# DRG2 (Developmentally regulated GTP binding protein 2), Gallus gallus

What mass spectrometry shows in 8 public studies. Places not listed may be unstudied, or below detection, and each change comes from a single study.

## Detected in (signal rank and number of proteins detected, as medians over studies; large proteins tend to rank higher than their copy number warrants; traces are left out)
- DT40 cells  rank 1300 of 5100 (2 studies, 940 to 1600)
- midbrain  rank 1500 of 5800 (1 study)
- brain  rank 1800 of 6300 (1 study)
- chondrogenic micromass culture  rank 1800 of 5900 (1 study)
- embryonic fibroblasts  rank 1200 of 2300 (1 study)
- liver  rank 1900 of 5300 (1 study)
- bursa of Fabricius (Gallus gallus with Reticuloendotheliosis virus)  rank 2600 of 5600 (1 study)